# Compounds identified in polenta corn grits (Zea mays)

Dry polenta, which is coarsely ground maize grits, was extracted and analysed by liquid chromatography with tandem mass spectrometry. Compounds were named by library matching of fragment spectra, as part of a large survey of foods.

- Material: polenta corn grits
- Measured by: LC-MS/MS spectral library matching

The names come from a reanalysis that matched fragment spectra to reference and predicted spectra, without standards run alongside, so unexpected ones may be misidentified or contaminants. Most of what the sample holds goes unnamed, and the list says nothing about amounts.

- Dicoumaroylspermidine
- Diferuloylputrescine
- Glycerophosphocholine
- Phenylalanine
- Tryptophan
- Tyrosine

Diferuloylputrescine and dicoumaroylspermidine are polyamines joined to hydroxycinnamic acids, and such conjugates are well known in maize kernels.